Large ribosomal subunit protein uL1c (rpl1) in Phaeodactylum tricornutum

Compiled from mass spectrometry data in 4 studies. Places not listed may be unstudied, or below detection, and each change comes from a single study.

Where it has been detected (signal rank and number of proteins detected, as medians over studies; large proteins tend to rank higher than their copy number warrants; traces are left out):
cultured cells [rank 260 of 3100 (4 studies, 130 to 650)]
cultured cells (Phaeodactylum tricornutum with Marinobacter sp.) [rank 640 of 4300 (1 study)]
cultured cells (Phaeodactylum tricornutum with Rhodophyticola sp.) [rank 750 of 4600 (1 study)]